## CLK3 (Dual specificity protein kinase CLK3) in Homo sapiens [P49761]

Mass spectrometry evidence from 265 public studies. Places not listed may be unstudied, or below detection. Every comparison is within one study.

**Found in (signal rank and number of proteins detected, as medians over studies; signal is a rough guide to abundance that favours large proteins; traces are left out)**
* LS1034 cells | no. 1100 of 7900 (1 study)
* Flp-In T-REx 293 cells | no. 2500 of 8300 (1 study)
* SK-MEL-147 cells | no. 2800 of 8000 (1 study)
* D283 Med cells | no. 3200 of 9600 (1 study)
* CD4+ T cells | no. 3000 of 7700 (2 studies, 1500 to 4400)
* A673 cells | no. 2700 of 6300 (1 study)
* HEK293 Flp-In cells | no. 3200 of 8400 (1 study)
* LPS141 cells | no. 2900 of 6600 (1 study)
* LS174T cells | no. 2800 of 6000 (1 study)
* cervical squamous cell carcinoma cells | no. 2900 of 6300 (1 study)
* T cells | no. 2600 of 4600 (2 studies, 2400 to 2800)
* VL-17A cells | no. 3000 of 6100 (1 study)
* T-ALL cells | no. 3300 of 7500 (1 study)
* MelJuSo cells | no. 3200 of 6700 (1 study)
* HEL92.1.7 cells | no. 3000 of 5800 (1 study)
* MOLT-4 cells | no. 3100 of 6100 (1 study)
* HT-1080 cells | no. 3600 of 8500 (2 studies, 3100 to 4200)
* Jurkat cells | no. 3400 of 7100 (8 studies, middle half 2900 to 3900)
* intestinal epithelial cell monolayers | no. 3000 of 5500 (1 study)
* Flp-In 293 cells | no. 3500 of 7700 (1 study)
* HepG2 cells | no. 3700 of 8200 (5 studies, 1700 to 5900)
* A431 cells | no. 3600 of 8000 (2 studies, 3400 to 3800)
* THP-1 cells | no. 3100 of 5700 (2 studies, 1700 to 4500)
* SUM159PT cells | no. 3300 of 6400 (1 study)
* induced pluripotent stem cells | no. 3600 of 7800 (3 studies, 3100 to 4900)
* induced neurons | no. 3400 of 6900 (2 studies, 1600 to 5300)
* 1321N1 cells | no. 4300 of 11000 (1 study)
* lymphoma cell lines | no. 4000 of 9100 (1 study)
* NB4 cells | no. 3200 of 6000 (1 study)
* SU.86.86 cells | no. 3700 of 7900 (1 study)
* MIA PaCa-2 cells | no. 3600 of 7400 (2 studies, 2900 to 4300)
* colon cancer cells | no. 3300 of 6100 (1 study)
* THP-1 cells (Homo sapiens with Semliki Forest virus) | no. 3000 of 4900 (1 study)
* A2780 cells | no. 3700 of 7600 (2 studies, 2500 to 4900)
* SK-MEL-2 cells | no. 3500 of 6600 (1 study)
* cultured cancer cells | no. 3900 of 8300 (1 study)
* JJN-3 cells | no. 3900 of 8400 (1 study)
* HAP1 cells | no. 3600 of 7100 (9 studies, middle half 3100 to 4100)
* KM12SM cells | no. 3500 of 6700 (1 study)
* U937 cells | no. 3400 of 6100 (4 studies, 2900 to 3400)
* K029A cells | no. 3600 of 6600 (1 study)
* Ramos cells | no. 3600 of 6600 (3 studies, 3100 to 4500)
* enteroids | no. 3500 of 6300 (1 study)
* OV81.2 cells | no. 3800 of 7200 (1 study)
* NCI-H929 cells | no. 4200 of 8500 (1 study)
* U1 cells (Homo sapiens with Human immunodeficiency virus 1) | no. 3600 of 6400 (1 study)
* Hs 578T cells | no. 3400 of 5600 (2 studies, 3100 to 3700)
* MCF-7 cells | no. 3900 of 7300 (12 studies, middle half 3300 to 4200)
* RS4;11 cells | no. 3500 of 5800 (1 study)
* OV231 cells | no. 3900 of 7200 (1 study)
* DLD-1 cells | no. 4300 of 8900 (3 studies, 2600 to 5300)
* 1BR3-hTERT cells | no. 3900 of 7400 (1 study)
* LP-1 cells | no. 4200 of 8100 (1 study)
* OVCAR-8 cells | no. 3600 of 6000 (1 study)
* HL-60 cells | no. 3500 of 5700 (3 studies, 3400 to 3600)
* CD8+ CAR-T cells | no. 3700 of 6400 (1 study)
* KM12C cells | no. 3800 of 6800 (1 study)
* A375 cells | no. 3900 of 6800 (7 studies, 2200 to 5600)
* CD4+ CAR-T cells | no. 3400 of 5100 (1 study)
* ME-1 cells | no. 3600 of 5800 (1 study)
* fibroblasts | no. 4200 of 7600 (1 study)
* OCI-AML2 cells | no. 3700 of 6100 (1 study)
* MDA-MB-468 cells | no. 5000 of 11000 (1 study)
* LS180 cells | no. 5000 of 11000 (1 study)
* SNU-C5 cells (Homo sapiens with Escherichia coli) | no. 4600 of 9100 (1 study)
* HMy2.C1R cells | no. 4200 of 7700 (1 study)
* RKO cells | no. 3700 of 5900 (1 study)
* HEL cells | no. 3600 of 5500 (1 study)
* KM12 cells | no. 4000 of 6700 (1 study)
* HEK293 cells | no. 4200 of 7400 (14 studies, middle half 3200 to 4800)
* giant cell tumor of bone cells | no. 4100 of 7000 (1 study)
* OPM-2 cells | no. 4400 of 8100 (1 study)
* KG-1 cells | no. 3800 of 6000 (1 study)
* SNU-C5 cells | no. 4400 of 8000 (1 study)
* NCI-H2030 cells | no. 3700 of 5600 (2 studies, 3200 to 4100)
* T-REx-293 cells | no. 4600 of 8900 (1 study)
* PLB-985 cells | no. 3800 of 5900 (1 study)
* HCT116 cells | no. 4000 of 6700 (13 studies, middle half 3800 to 4200)
* AMO-1 cells | no. 3600 of 5300 (1 study)
* MM6 cells | no. 3800 of 5900 (1 study)
* mesenchymal stem cells | no. 4100 of 6800 (1 study)
* SK-MEL-28 cells | no. 5200 of 11000 (1 study)
* ML-2 cells | no. 3800 of 5800 (1 study)
* UT-7 cells | no. 3800 of 5900 (1 study)
* SCaBER cells | no. 3700 of 5400 (1 study)
* H460 cells | no. 4000 of 6500 (1 study)
* SIG-M5 cells | no. 3800 of 5800 (1 study)
* MCF10A cells | no. 4300 of 7300 (2 studies, 3700 to 4900)
* U2OS cells | no. 4100 of 6700 (7 studies, 2200 to 4700)
* BLM cells | no. 4500 of 7700 (1 study)
* HEK293T cells | no. 4400 of 7400 (15 studies, middle half 3400 to 5200)
* peripheral blood leukemia cells | no. 3800 of 5700 (2 studies, 3800 to 3900)
* MOLM-13 cells | no. 4400 of 7600 (2 studies, 3500 to 5400)
* NCI-H1975 cells | no. 4500 of 7900 (1 study)
* KM12L4a cells | no. 3800 of 5600 (1 study)
* peripheral blood AML blasts | no. 3800 of 5500 (1 study)
* bone marrow mesenchymal stem cells | no. 4300 of 7100 (1 study)
* NALM-6 cells | no. 4600 of 8100 (1 study)
* SKM-1 cells | no. 4000 of 6000 (1 study)
* cancer cell lines | no. 4400 of 7300 (1 study)
* Merkel cell carcinoma xenograft tumor (Homo sapiens with Mus musculus) | no. 5400 of 11000 (1 study)
* K562 cells | no. 4300 of 6900 (7 studies, 3500 to 5100)
* PL-21 cells | no. 4000 of 5700 (1 study)
* A549 cells (Homo sapiens with Human adenovirus C serotype 5) | no. 3900 of 5600 (1 study)
* A375R cells | no. 3900 of 5600 (1 study)
* osteosarcoma cells | no. 4400 of 7100 (1 study)
* PC-3 cells | no. 5000 of 9000 (1 study)
* PANC-1 cells | no. 4800 of 8200 (2 studies, 4300 to 5300)
* MDA-MB-231 cells | no. 5100 of 9300 (5 studies, 3100 to 5500)
* OCI-AML3 cells | no. 4100 of 6000 (1 study)
* Kasumi-1 cells | no. 4100 of 5900 (1 study)
* HT-29 cells | no. 4800 of 8300 (4 studies, 1000 to 6200)
* Huh7 cells | no. 4500 of 7400 (7 studies, 3800 to 5400)
* peripheral blood mononuclear cells | no. 4100 of 5900 (1 study)
* OCI-AML5 cells | no. 4100 of 5900 (1 study)
* RC-K8 cells | no. 4700 of 7800 (1 study)
* NCI-H660 cells | no. 5200 of 9500 (1 study)
* A549-hACE2 cells (Homo sapiens with Severe acute respiratory syndrome coronavirus 2) | no. 4400 of 6700 (1 study)
* SW620 cells | no. 4600 of 7300 (2 studies, 4100 to 5200)
* TIG-3 cells | no. 4400 of 6700 (1 study)
* A549-hACE2 cells | no. 4400 of 6700 (1 study)
* KBM-7 cells | no. 4700 of 7500 (1 study)
* IMR-90 cells | no. 5000 of 8500 (1 study)
* iPSC-derived neuronal cells | no. 4800 of 7600 (1 study)
* MV4-11 cells | no. 4800 of 7700 (2 studies, 3900 to 5700)
* trophectoderm-like cells | no. 5100 of 8600 (1 study)
* SW480 cells | no. 4700 of 7400 (6 studies, 3700 to 5100)
* kidney tubular epithelial cells | no. 5300 of 9200 (1 study)
* MEG-01 cells | no. 4700 of 7300 (2 studies, 4600 to 4700)
* MM.1S cells | no. 4800 of 7600 (2 studies, 4200 to 5400)
* GAMG cells | no. 4700 of 7400 (1 study)
* VCaP cells | no. 4700 of 7100 (1 study)
* HMC3 cells | no. 5000 of 8100 (2 studies, 4600 to 5400)
* embryonic stem cells | no. 5300 of 9000 (3 studies, 3700 to 5600)
* GP2d cells | no. 4600 of 6700 (1 study)
* SH-SY5Y cells | no. 5400 of 9400 (4 studies, 5000 to 6400)
* Huh7 cells (Homo sapiens with MERS coronavirus) | no. 4600 of 6900 (1 study)
* colon organoids | no. 4900 of 7500 (1 study)
* aortic endothelial cells | no. 5200 of 8600 (1 study)
* LNCaP cells | no. 5400 of 8800 (1 study)
* cerebral organoids | no. 5100 of 7700 (2 studies, 4900 to 5200)
* hTERT RPE-1 cells | no. 4900 of 7100 (1 study)
* prostate cancer cells | no. 5700 of 9600 (1 study)
* A549 cells | no. 5400 of 8600 (4 studies, 4700 to 6200)
* cholangiocytes | no. 5000 of 7500 (1 study)
* foreskin fibroblasts | no. 5500 of 9000 (1 study)
* brain endothelial cells | no. 5400 of 8500 (1 study)
* iPSC-derived neural cells | no. 5400 of 8300 (1 study)
* embryoid bodies | no. 5600 of 9000 (1 study)
* leukemic stem/progenitor cells | no. 5300 of 7800 (1 study)
* LM2 cells | no. 5100 of 7400 (1 study)
* lung endothelial cells | no. 5600 of 8500 (1 study)
* iPSC-derived retinal pigment epithelium | no. 5300 of 7600 (1 study)
* KYSE-270 cells | no. 5500 of 8300 (1 study)
* kidney endothelial cells | no. 5600 of 8500 (1 study)
* lentoid bodies | no. 5700 of 8700 (1 study)
* OVCAR-3 cells | no. 5700 of 8700 (2 studies, 4500 to 7000)
* A549 cells (Homo sapiens with Influenza A virus) | no. 5800 of 8800 (2 studies, 5500 to 6100)
* OCI-Ly1 cells | no. 5500 of 7900 (1 study)
* ARPE-19 cells | no. 5700 of 8300 (1 study)
* lung | no. 5900 of 8800 (1 study)
* medulloblastoma | no. 5700 of 8200 (1 study)
* medulloblastoma tumor | no. 5700 of 8300 (1 study)
* HaCaT cells | no. 6000 of 9000 (2 studies, 5300 to 6600)
* HUVEC | no. 5800 of 8500 (3 studies, 4200 to 6300)
* PSN1 cells | no. 6000 of 8900 (1 study)
* SW1463 cells | no. 6000 of 8600 (1 study)

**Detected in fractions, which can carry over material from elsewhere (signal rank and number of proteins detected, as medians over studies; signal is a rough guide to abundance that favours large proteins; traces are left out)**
* naive pluripotent stem cells, chromatin | no. 850 of 5600 (1 study)
* RPE1 cells, chromatin | no. 920 of 4600 (1 study)

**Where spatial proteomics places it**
* nucleus | U2OS cells, NCI-H1568 cells, NCI-H1975 cells, NCI-H2009 cells, NCI-H727 cells, Flp-In 293 cells, SGBS preadipocytes

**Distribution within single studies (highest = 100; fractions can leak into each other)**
* U-937 cells 100, HEL92.1.7 cells 92, NB4 cells 80, MOLM-13 cells 68, down to KG-1a cells 25
* A375 cells 100, RPMI-7951 cells 64, G-361 cells 60, SK-MEL-1 cells 45, down to SH-4 cells 33
* SU.86.86 cells 100, KYSE-270 cells 34, TT cells 22, COR-L24 cells 20
* SK-MEL-147 cells 100, MCF7 cells 96, Jurkat cells 83, SK-MEL-2 cells 83, down to K562 cells 36
* MIA PaCa-2 cells 100, Panc 10.05 cells 18, AsPC-1 cells 13, HPAC cells 11, down to SW1990 cells 7
* fractions of neural stem cells: nucleus 100, whole 45, cytosol 29

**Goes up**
* 3D culture vs 2D adherent culture, control shGFP cells — human A673 Ewing sarcoma cells — 1.3× (n=3)
* EBV infection (4 days) vs uninfected — primary B cells isolated from human peripheral blood and cultured — 1.7× (n=3)
* EBV infection (7 days) vs uninfected — primary B cells isolated from human peripheral blood and cultured — 1.5× (n=3)
* embryoid body differentiation vs undifferentiated stem cells — embryoid bodies differentiated from human HS980 embryonic stem cells vs human HS980 embryonic stem cells — 1.3× (n=3)
* auxin-induced UPF1 depletion (24 h) vs DMSO — human HCT116 cells with auxin-inducible degron-tagged UPF1 — 1.6× (n=4)
* SDHA knockout vs control — human HEK293 cells — 1.6× (n=3)
* hypoxia (1% O2, 1 week) vs normoxia (21% O2) — human HEK293 wild-type cells — 1.6× (n=3)
* NCGC-6782 (1 µM, 24 h) vs DMSO — human HT-1080 cells — 2.3× (n=4)
* day 3 of neuronal differentiation vs undifferentiated iPSCs — human KOLF2.1J iPSCs differentiated into neurons in culture — 2.9× (n=5)
* day 7 of neuronal differentiation vs undifferentiated iPSCs — human KOLF2.1J iPSCs differentiated into neurons in culture — 3× (n=5)
* day 14 of neuronal differentiation vs undifferentiated iPSCs — human KOLF2.1J iPSCs differentiated into neurons in culture — 2.6× (n=5)
* day 21 of neuronal differentiation vs undifferentiated iPSCs — human KOLF2.1J iPSCs differentiated into neurons in culture — 2.1× (n=5)
* day 28 of neuronal differentiation vs undifferentiated iPSCs — human KOLF2.1J iPSCs differentiated into neurons in culture — 1.7× (n=5)
* day 4 of differentiation vs day 0 iPSCs — human Ff-I01 iPSCs differentiated into hepatocyte-like cells in 2D culture — 1.9× (n=2)
* day 7 of differentiation vs day 0 iPSCs — human Ff-I01 iPSCs differentiated into hepatocyte-like cells in 2D culture — 2.4× (n=3)
* day 9 of differentiation vs day 0 iPSCs — human Ff-I01 iPSCs differentiated into hepatocyte-like cells in 2D culture — 1.9× (n=3)
* CDS2 knockout vs control sgRNA — human K562 leukemia cells — 1.7× (n=4)
* 500 nM brequinar (24 h) vs DMSO — human PaTu-8988T pancreatic cancer cells — 1.3× (n=3)
* 5 uM brequinar (24 h) vs DMSO — human PaTu-8988T pancreatic cancer cells — 1.6× (n=3)
* 10 µM TBBPS vs DMSO (8 days) — in vitro differentiated human SGBS adipocytes — 1.5× (n=4)
* MPP8 knockout vs non-targeting control — human SK-N-BE2 neuroblastoma cells expressing Cas9 — quantified only in MPP8 knockout (n=3)
* hypoxia vs normoxia, both at pH 6.4 — human SW1222 colorectal cancer cells — 2.5× (n=3)
* acidic pH 6.4 vs pH 7.4, both in hypoxia — human SW1222 colorectal cancer cells — 1.9× (n=3)
* chronic vs acute stimulation at day 8 — in vitro stimulated primary human T cells — 3.1× (n=3)
* Semliki Forest virus infection vs mock — human THP-1 cells — 1.6× (n=4)
* DYRK1A inhibitor SM13797 (24 h) vs DMSO — human THP-1 cells — 1.5× (n=3)
* 10 µM L41 (72 h) vs untreated — human U251 glioblastoma cells — 2.1× (n=3)
* 10 µM ALGERNON (72 h) vs untreated — human U251 glioblastoma cells — 2.7× (n=3)
* reconditioning with whole blood vs decellularized — tissue-engineered human veins — 2× (n=15)

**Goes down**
* BRAF-inhibitor-resistant A375R vs parental A375, both DMSO-treated — BRAF-inhibitor-resistant human A375R melanoma cells selected with PLX4032 vs human A375 melanoma cells — 2.2× (n=4)
* cisplatin vs dimethylformamide vehicle — human A549 lung carcinoma cells — 1.6× (n=5)
* cortical organoids (IDMA medium) vs undifferentiated iPSCs — 10-week cortical organoids differentiated from human induced pluripotent stem cells vs human induced pluripotent stem cells (UCLiOO017-A-1 line) — quantified only in iPSC (n=3)
* Torin vs DMSO — cultured human cells (FamC set) — 1.3× (n=4)
* E326K GCase overexpression vs empty vector — human Flp-In T-REx HEK293 cells inducibly expressing V5-FLAG-tagged GCase or empty vector — 1.4× (n=2)
* chronic heat stress 39 °C for 4 days vs 37 °C, Hsp90α knockout — human HEK293T cells — 1.7× (n=3)
* chronic heat stress 39 °C for 4 days vs 37 °C, Hsp90β knockout — human HEK293T cells — 1.7× (n=3)
* vaccinia virus 12 h vs 18 h mock — human HFFF-TERT fibroblasts — 1.4× (n=3)
* vaccinia virus 18 h vs 18 h mock — human HFFF-TERT fibroblasts — 1.6× (n=3)
* PSTK knockout vs wild type, both treated with BSO — human HT-1080 cells — 1.9× (n=5)
* BSO vs untreated, in PSTK knockout cells — human HT-1080 cells — 1.7× (n=5)
* MERS-CoV infection (24 h) vs mock — human Huh7 hepatoma cells — 1.3× (n=3)
* Zika virus infection vs mock, in empty-vector control cells — human Huh7.5 hepatoma cells transduced with lentivirus — 3.5× (n=4)
* dengue virus 2 infection vs mock, in empty-vector control cells — human Huh7.5 hepatoma cells transduced with lentivirus — 2.1× (n=5)
* DMAG-17 (3 days) vs untreated — proliferative early-passage human IMR90 lung fibroblasts — quantified only in untreated (n=3)
* day 1 vs day 0 of neuronal differentiation — H9 human embryonic stem cells differentiating into induced neurons by NGN2 induction — 1.3× (n=2)
* heat shock (0 h recovery) vs mock shock — NP-40-soluble proteins of human K562 cells — 1.7× (n=3)
* heat shock (1 h recovery) vs mock shock — NP-40-soluble proteins of human K562 cells — 1.7× (n=3)
* palbociclib (7 days) vs DMSO, in serum-containing medium — human MDA-MB-231 breast cancer cells — 1.4× (n=2)
* palbociclib (7 days) vs DMSO, serum-free medium for the last 24 h — human MDA-MB-231 breast cancer cells — 1.5× (n=3)
* day 18 vs day 0 of neuronal induction, 2D culture — human ReNcell neural stem cells differentiated into neurons — 1.7× (n=2)
* differentiation for 10 days vs undifferentiated, wild type — human SH-SY5Y neuroblastoma cells — 1.6× (n=3)
* prostratin vs untreated — human U937 promonocytic cells — 1.5× (n=3)

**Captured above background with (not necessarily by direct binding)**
* FLAG-PLIN5(Δ461-463) pull-down vs FLAG-β-Gal pull-down — anti-FLAG pull-downs from human AC16 cardiomyocytes — quantified only in PLIN5 Δ461-463 IP (n=3)
* SpCas9-Flag pull-down vs negative control pull-down — anti-FLAG pull-downs from human DU145 cells — 4.9× (n=3)
* BirA*-ARGLU1 pull-down vs BirA* alone, both vehicle-treated — BioID streptavidin pull-downs of BirA*-ARGLU1 from human Flp-In T-REx 293 cells vs streptavidin pull-downs of BirA* control from human Flp-In T-REx 293 cells — quantified only in ARGLU1 vehicle (n=2)
* UTP4-GFP pull-down vs control — anti-GFP pull-downs from human HCT116 cells — 3× (n=3)
* GFP-METTL9 pull-down vs GFP alone — GFP-Trap pull-downs from human HEK-293 T-REx Flp-In cells — 5× (n=3)
* GFP-NRBP1 pull-down vs wild-type cells (no GFP), untreated — anti-GFP pull-downs from human HEK293 cells — 2.3× (n=5, technical repeats)
* GFP-NRBP1 pull-down vs wild-type cells (no GFP), both treated with 0.5 M sorbitol for 30 min — anti-GFP pull-downs from human HEK293 cells — 2.1× (n=5, technical repeats)
* organic solvent extraction followed by Ti4+-IMAC capture vs total cell lysate — human 293T cells — quantified only in Ti4+-IMAC capture (n=3)
* HBc-HA pull-down vs empty vector control pull-down — anti-HA pull-downs from human HepG2-NTCP cells transfected with empty vector or HA-tagged hepatitis B virus core protein — 2.1× (n=3)
* GFP-WDFY2 pull-down vs GFP alone — GFP-Trap pull-downs from human hTERT-RPE1 cells stably expressing GFP-WDFY2 vs GFP-Trap pull-downs from human hTERT-RPE1 cells stably expressing GFP — quantified only in GFP-WDFY2 (n=3)
* anti-DCAF1 pull-down vs IgG pull-down, VPR08 (150)-treated cells — immunoprecipitates from human JJN3 myeloma cells — 2.9× (n=3)
* probe XO44 (2 µM, 1 h) vs DMSO — probe-labelled proteins enriched by NeutrAvidin pull-down from human Jurkat cells — 9.6× (n=3)
* anti-ER pull-down vs rabbit IgG, both DMSO-treated — RIME pull-downs from human MCF7 cells — quantified only in ER DMSO (n=4)
* SRSF7-GFP pull-down vs GFP alone, both with DMSO-free untreated cells — anti-GFP pull-downs from human MDA-MB-231 cells expressing SRSF7-GFP vs anti-GFP pull-downs from human MDA-MB-231 cells expressing GFP — quantified only in SRSF7-GFP DMSO (n=4)
* 1 µM XO44 probe vs no probe (DMSO only) — XO44 probe pull-downs from human MV4-11 cells — quantified only in Probe only (n=2)
* TurboID-TRIM52 pull-down vs TurboID-EGFP pull-down, both with epoxomicin — streptavidin pull-downs of biotinylated proteins from human RKO cells expressing TurboID-TRIM52 vs streptavidin pull-downs of biotinylated proteins from human RKO cells expressing TurboID-EGFP — 3.2× (n=3)
* miniTurbo-mCherry-p62 proximity labelling vs mCherry-p62 without miniTurbo — streptavidin pull-downs of biotinylated proteins from human RPE1 cells stably expressing mCherry-p62 — 2.6× (n=4)
* CDK11 pull-down vs rabbit IgG, DMSO-treated cells — pull-downs from nuclear and chromatin lysates of human THP-1 cells — quantified only in CDK11 DMSO (n=3)
* CDK11 pull-down vs rabbit IgG, OTS964-treated cells — pull-downs from nuclear and chromatin lysates of human THP-1 cells — quantified only in CDK11 OTS964 (n=3)

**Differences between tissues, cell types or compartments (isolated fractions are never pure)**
* nuclear fraction vs cytoplasmic fraction — Homo sapiens HEK293F cells — quantified only in nucleus input (n=4)
* microsomes vs cell lysate — human HEK293T cells expressing cleavable epitope-tagged REEP5 — 2.5× higher (n=3)
* nucleus vs whole cell input — human neural stem cells — 1.8× higher (n=4)
* nucleus vs cytosol — human neural stem cells — 3× higher (n=4)

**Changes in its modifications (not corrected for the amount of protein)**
* S132 and/or S133 phosphorylation (P49761): brigatinib (2.5 µM, 24 h) vs untreated — human OVCAR-8 ovarian cancer cells — 2.3× higher (n=3)
* S133 and/or S135 phosphorylation (P49761): CT45 siRNA vs control siRNA, carboplatin — human 59M ovarian cancer cells — 3.8× lower (n=4)
* S135 phosphorylation (P49761): activation for 6 h vs unstimulated — human Jurkat T cells — 1.8× lower (n=3)
* S135 phosphorylation (P49761): brigatinib (2.5 µM, 24 h) vs untreated — human OVCAR-8 ovarian cancer cells — 1.9× higher (n=3)
* S135 phosphorylation (P49761): LB-100 (4 µM, 12 h) vs untreated — human SW-480 colorectal adenocarcinoma cells — 4.6× lower (n=4)
* S25 and/or S27 phosphorylation (P49761): 10 µM L41 (72 h) vs untreated — human U251 glioblastoma cells — 1.8× higher (n=4)
* S25 and/or S27 phosphorylation (P49761): 10 µM ALGERNON (72 h) vs untreated — human U251 glioblastoma cells — 2.8× higher (n=4)
* S49 and/or S51 phosphorylation (P49761): CT45 siRNA vs control siRNA, carboplatin — human 59M ovarian cancer cells — 3× higher (n=4)
* S76 phosphorylation (P49761): 10% serum (10 min) vs untreated — human DLD-1 cells — 5.4× lower (n=4)
* S76 and/or S78 phosphorylation (P49761): activation for 6 h vs unstimulated — human Jurkat T cells — 2.2× lower (n=3)
* S76 and/or S78 phosphorylation (P49761): cisplatin for 24 h vs untreated, V5 control cells — human OVCAR5 ovarian cancer cells — 2.5× higher (n=4)
* S76 and/or S78 phosphorylation (P49761): cisplatin for 24 h vs untreated, V5-CT45 cells — human OVCAR5 ovarian cancer cells — 3× higher (n=4)
* S76 and/or S78 phosphorylation (P49761): brigatinib (2.5 µM, 24 h) vs untreated — human OVCAR-8 ovarian cancer cells — 2.1× higher (n=3)
* S76 and/or S78 phosphorylation (P49761): DYRK1B-SFB overexpression (doxycycline, 36 h) vs DYRK1B control line — human RPE1 epithelial cells — 1.7× higher (n=2)
* S76 and/or S78 phosphorylation (P49761): LB-100 (4 µM, 12 h) vs untreated — human SW-480 colorectal adenocarcinoma cells — 2.6× lower (n=4)
* S76 and/or S78 phosphorylation (P49761): 10 µM ALGERNON (72 h) vs untreated — human U251 glioblastoma cells — 1.8× higher (n=4)
* S78 phosphorylation (P49761): MRTX1257 (72 h) vs DMSO — human SW837 colorectal cancer cells — 1.7× higher (n=4)
* S9 phosphorylation (P49761): 10 µM ALGERNON (72 h) vs untreated — human U251 glioblastoma cells — 2.3× higher (n=4)
* Y7 phosphorylation (P49761): kinase-dead DYRK1A(K188R)-SFB vs wild-type DYRK1A-SFB overexpression — human RPE-1 retinal pigment epithelial cells — 1.4× lower (n=4)